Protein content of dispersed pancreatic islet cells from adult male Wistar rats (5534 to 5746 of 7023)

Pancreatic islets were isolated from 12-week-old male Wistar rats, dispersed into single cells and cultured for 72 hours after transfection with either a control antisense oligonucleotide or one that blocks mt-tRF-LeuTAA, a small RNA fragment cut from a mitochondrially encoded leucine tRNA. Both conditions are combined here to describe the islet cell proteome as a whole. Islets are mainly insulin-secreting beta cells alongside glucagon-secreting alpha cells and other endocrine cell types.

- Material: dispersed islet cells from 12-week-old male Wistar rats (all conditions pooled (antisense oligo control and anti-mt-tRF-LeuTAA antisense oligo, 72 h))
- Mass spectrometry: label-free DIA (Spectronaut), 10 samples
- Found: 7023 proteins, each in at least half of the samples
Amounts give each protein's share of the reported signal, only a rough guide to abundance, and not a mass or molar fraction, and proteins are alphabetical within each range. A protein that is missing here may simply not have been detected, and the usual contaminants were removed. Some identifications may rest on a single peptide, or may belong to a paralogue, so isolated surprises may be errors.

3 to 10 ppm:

| Symbol | Protein |
| --- | --- |
| A0A0G2K4D5 | Uncharacterized protein |
| Abcc10 | ATP-binding cassette subfamily C member 10 |
| Abitram | Actin-binding transcription modulator |
| Acot3 | Acyl-CoA thioesterase 3 |
| Adal | Adenosine deaminase-like |
| Adam15 | Disintegrin and metalloproteinase domain-containing protein 15 |
| Adck1 | AarF domain containing kinase 1 (Predicted) |
| Ahi1 | Jouberin |
| Alg12 | Mannosyltransferase |
| Amt | Aminomethyltransferase |
| Ankrd52 | Ankyrin repeat domain 52 |
| Anpep | Aminopeptidase N |
| Apoh | Beta-2-glycoprotein 1 |
| Arhgef6 | Rho guanine nucleotide exchange factor 6 |
| Arid2 | AT-rich interaction domain 2 |
| Atf6 | Cyclic AMP-dependent transcription factor ATF-6 alpha |
| Atp2b2 | Plasma membrane calcium-transporting ATPase 2 |
| B3galnt1 | UDP-GalNAc:beta-1,3-N-acetylgalactosaminyltransferase 1 |
| Bbx | BBX high mobility group box domain-containing |
| Bmp2k | BMP-2-inducible kinase |
| Bnip3l | BCL2-interacting protein 3-like |
| Brd8 | Bromodomain-containing 8 |
| C1s | Complement C1s subcomponent |
| C2 | C3/C5 convertase |
| Cactin | Cactin |
| Calu | Calumenin |
| Camkmt | Calmodulin-lysine N-methyltransferase |
| Ccdc190 | Coiled-coil domain-containing 190 |
| Ccdc28a | Coiled-coil domain-containing 28A |
| Ccn1 | CCN family member 1 |
| Ccnd2 | G1/S-specific cyclin-D2 |
| Cd151 | CD151 antigen |
| Cd9 | CD9 antigen |
| Cdc26 | Anaphase-promoting complex subunit CDC26 |
| Cdk16 | Cyclin-dependent kinase 16 |
| Cep131 | 5-azacytidine induced gene 1 (Predicted), isoform CRA_a |
| Cep76 | Centrosomal protein of 76 kDa |
| Chst11 | Carbohydrate sulfotransferase 11 |
| Chst14 | Carbohydrate sulfotransferase |
| Cln3 | Battenin |
| Coa5 | Cytochrome c oxidase assembly factor 5 |
| Col5a1 | Collagen alpha-1(V) chain |
| Coq10a | Coenzyme Q10A |
| Cox4i2 | Cytochrome c oxidase subunit 4 isoform 2, mitochondrial |
| Crppa | D-ribitol-5-phosphate cytidylyltransferase |
| Crtc3 | CREB-regulated transcription coactivator 3 |
| Ctc1 | CST complex subunit CTC1 |
| Ctrb1 | Chymotrypsinogen B |
| Cttnbp2nl | CTTNBP2 N-terminal like (Predicted), isoform CRA_a |
| Cul7 | Cullin-7 |
| Cxxc1 | CXXC finger 1 (PHD domain) |
| Ddx20 | RNA helicase |
| Ddx56 | RNA helicase |
| Ddx59 | Probable ATP-dependent RNA helicase DDX59 |
| Dgat1 | O-acyltransferase |
| Dhx37 | DEAH-box helicase 37 |
| Dhx40 | Probable ATP-dependent RNA helicase DHX40 |
| Dicer1 | Endoribonuclease Dicer |
| Dnajc12 | DnaJ homolog subfamily C member 12 |
| Dnm1 | Dynamin-1 |
| Dock9 | Dedicator of cytokinesis protein 9 |
| Dtnb | Dystrobrevin beta |
| Dtnbp1 | Dysbindin |
| Dynlt3 | Dynein light chain Tctex-type 3 |
| Elmsan1 | ELM2 and Myb/SANT domain containing 1 |
| Enpp2 | Autotaxin |
| Esf1 | ESF1 homolog |
| Fkbp7 | Peptidylprolyl isomerase |
| G4 | Uncharacterized protein C6orf47 homolog |
| Gabarap | Gamma-aminobutyric acid receptor-associated protein |
| Gkap1 | G kinase-anchoring protein 1 |
| Gmeb2 | Glucocorticoid modulatory element-binding protein 2 |
| Gng5 | Guanine nucleotide-binding protein G(I)/G(S)/G(O) subunit gamma-5 |
| Gpat4 | 1-acylglycerol-3-phosphate O-acyltransferase 6 (Lysophosphatidic acid acyltransferase, zeta) |
| Gpc6 | Glypican 6 |
| Gpnmb | Transmembrane glycoprotein NMB |
| Gstm5 | Glutathione S-transferase Mu 5 |
| Herpud2 | Homocysteine-responsive endoplasmic reticulum-resident ubiquitin-like domain member 2 protein |
| Ifrd1 | Interferon-related developmental regulator 1 |
| Ift140 | Intraflagellar transport 140 |
| Ighmbp2 | DNA-binding protein SMUBP-2 |
| Inf2 | Uncharacterized protein |
| Inpp5a | Inositol polyphosphate-5-phosphatase A |
| Jmjd7 | Jumonji domain-containing 7 |
| Katnal1 | Katanin p60 ATPase-containing subunit A-like 1 |
| Kdm3b | Lysine demethylase 3B |
| Lama4 | Laminin subunit alpha 4 |
| Lats1 | Large tumor suppressor kinase 1 |
| LOC100911166 | RNA pseudouridylate synthase domain containing 2 (Predicted) |
| Lrrc8a | Volume-regulated anion channel subunit LRRC8A |
| Malsu1 | Mitochondrial assembly of ribosomal large subunit 1 |
| Map2k5 | Dual specificity mitogen-activated protein kinase kinase 5 |
| Map4k3 | Mitogen-activated protein kinase kinase kinase kinase 3 |
| Map4k4 | Mitogen-activated protein kinase kinase kinase kinase 4 |
| Mapk10 | Mitogen-activated protein kinase 10 |
| Mcur1 | Mitochondrial calcium uniporter regulator 1 |
| Med23 | Mediator of RNA polymerase II transcription subunit 23 |
| Mettl2b | Methyltransferase-like protein |
| MGC95210 | Hypothetical LOC287798 |
| Mical3 | F-actin monooxygenase |
| Mindy3 | Ubiquitin carboxyl-terminal hydrolase MINDY |
| Mkrn1 | RING-type E3 ubiquitin transferase |
| Mlx | MAX dimerization protein MLX |
| Mnat1 | CDK-activating kinase assembly factor MAT1 |
| Mrpl20 | Mitochondrial ribosomal protein L20 |
| Mrpl32 | Mitochondrial ribosomal protein L32 |
| Mrpl34 | 39S ribosomal protein L34, mitochondrial |
| Mrpl57 | Mitochondrial ribosomal protein 63 |
| Mrps10 | 28S ribosomal protein S10, mitochondrial |
| Mt-nd4 | NADH-ubiquinone oxidoreductase chain 4 |
| Naa38 | N(alpha)-acetyltransferase 38, NatC auxiliary subunit |
| Nav1 | Neuron navigator 1 |
| Ncoa7 | Nuclear receptor coactivator 7 |
| Ndc1 | Nucleoporin NDC1 |
| Neu3 | Sialidase-3 |
| Nifk | MKI67 FHA domain-interacting nucleolar phosphoprotein |
| Nip7 | 60S ribosome subunit biogenesis protein NIP7 homolog |
| Nipa1 | NIPA magnesium transporter 1 |
| Nkx6-1 | Homeobox protein Nkx-6.1 |
| Nme7 | Nucleoside diphosphate kinase homolog 7 |
| Nol7 | Nucleolar protein 7 |
| Nradd | Death domain-containing membrane protein NRADD |
| Nt5c | 5', 3'-nucleotidase, cytosolic |
| Ntpcr | Nucleoside-triphosphatase, cancer-related |
| Ntrk2 | BDNF/NT-3 growth factors receptor |
| Nudt13 | Nudix hydrolase 13 |
| Oas1k | 2'-5' oligoadenylate synthase |
| Ocln | Occludin |
| Orc2 | Origin recognition complex subunit 2 |
| P02262 | Histone H2A type 1 |
| P0CD96 | Overexpressed in colon carcinoma 1 protein homolog |
| P33monox | Putative monooxygenase p33MONOX |
| Pabir1 | P2R1A-PPP2R2A-interacting phosphatase regulator 1 |
| Pard6b | Par-6 (Partitioning defective 6) homolog beta (C. elegans) (Predicted) |
| Parg | Poly(ADP-ribose) glycohydrolase |
| Parvb | Parvin, beta |
| Pawr | PRKC apoptosis WT1 regulator protein |
| Phc3 | Polyhomeotic homolog 3 |
| Phf3 | PHD finger protein 3 |
| Pik3ca | Phosphatidylinositol 4,5-bisphosphate 3-kinase catalytic subunit alpha isoform |
| Plaur | Urokinase plasminogen activator surface receptor |
| Plcd1 | 1-phosphatidylinositol 4,5-bisphosphate phosphodiesterase delta-1 |
| Plcg1 | 1-phosphatidylinositol 4,5-bisphosphate phosphodiesterase gamma-1 |
| Pld1 | Phospholipase D1 |
| Polr1e | Polymerase (RNA) I associated factor 1 (Predicted) |
| Polr2m | DNA-directed RNA polymerase II subunit GRINL1A |
| Pop4 | Ribonuclease P protein subunit p29 |
| Ppcdc | Phosphopantothenoylcysteine decarboxylase |
| Ppp1r3d | Protein phosphatase 1 regulatory subunit |
| Prkdc | DNA-dependent protein kinase catalytic subunit |
| Psd3 | Pleckstrin and Sec7 domain-containing 3 |
| Ptprm | Protein-tyrosine-phosphatase |
| Pxdn | Peroxidase |
| Pyurf | Protein preY, mitochondrial |
| Rab11fip5 | RAB11 family-interacting protein 5 |
| Rap1gap | Rap1 GTPase-activating protein |
| Rchy1 | Ring finger and CHY zinc finger domain containing 1, isoform CRA_b |
| Rdh13 | Retinol dehydrogenase 13 |
| Reck | RCG54895, isoform CRA_a |
| Relb | RELB proto-oncogene, NF-kB subunit |
| Rfx1 | Regulatory factor X, 1 (Influences HLA class II expression) (Predicted) |
| RGD1304567 | UPF0688 protein C1orf174 homolog |
| RGD1306556 | KIAA1671 homolog |
| RGD1559909 |  |
| Ripor1 | Rho family-interacting cell polarization regulator 1 |
| Rps6kb1 | Ribosomal protein S6 kinase beta-1 |
| Sfxn1 | Sideroflexin-1 |
| Sh3pxd2b | SH3 and PX domains 2B |
| Slc1a4 | Neutral amino acid transporter ASCT1 |
| Slc25a15 | Mitochondrial ornithine transporter 1 |
| Slc35b3 | Solute carrier family 35 member B3 |
| Slc39a14 | Solute carrier family 39 (Zinc transporter), member 14 (Predicted) |
| Smarcad1 | SWI/SNF-related matrix-associated actin-dependent regulator of chromatin subfamily A containing DEAD/H box 1 |
| Smyd5 | SET and MYND domain containing 5 (Predicted) |
| Snap91 | Clathrin coat assembly protein AP180 |
| Spp1 | Osteopontin |
| Spred2 | Sprouty-related, EVH1 domain-containing protein 2 |
| Sqle | Squalene monooxygenase |
| Srfbp1 | Serum response factor-binding protein 1 |
| St18 | Suppression of tumorigenicity 18 protein |
| Stard7 | StAR-related lipid transfer domain-containing 7 |
| Tbc1d25 | Ornithine aminotransferase-like 1 (Predicted) |
| Tecpr1 | Tectonin beta-propeller repeat-containing protein 1 |
| Terf2 | Telomeric repeat-binding factor |
| Tgfb1i1 | Transforming growth factor beta-1-induced transcript 1 protein |
| Tgfbr1 | TGF-beta receptor type-1 |
| Tmcc1 | Transmembrane and coiled-coil domain family 1 |
| Tmem161b | Transmembrane protein 161B |
| Tmem168 | Transmembrane protein 168 |
| Tmem19 | Transmembrane protein 19 |
| Tmem192 | Transmembrane protein 192 |
| Tmem219 | Tmem219 protein |
| Tmem259 | Transmembrane protein 259 |
| Tmem94 | Transmembrane protein 94 |
| Tnc | Tenascin C |
| Tnfrsf11b | Tumor necrosis factor receptor superfamily member 11B |
| Trex1 | exodeoxyribonuclease III |
| Tspan14 | Tetraspanin |
| Ttc27 | RCG61872, isoform CRA_c |
| Ttc5 | Tetratricopeptide repeat protein 5 |
| Ttc9 | Tetratricopeptide repeat domain 9 |
| Ube2d1 | Ubiquitin-conjugating enzyme E2 D1 |
| Ube2e1 | Ubiquitin-conjugating enzyme E2E 1 |
| Uqcc4 | Ubiquinol-cytochrome c reductase complex assembly factor 4 |
| Usf1 | Transcription factor USF-1 |
| Usp35 | Ubiquitin-specific peptidase 35 |
| Usp40 | Ubiquitin-specific peptidase 40 |
| Utp6 | UTP6 small subunit processome component |
| Vps37b | VPS37B subunit of ESCRT-I |
| Wdr20 | WD repeat domain 20 |
| Wdr45 | WD repeat domain phosphoinositide-interacting protein 4 |
| Wdr45b | WD repeat domain 45B |
| Zfyve9 | Zinc finger FYVE domain-containing protein |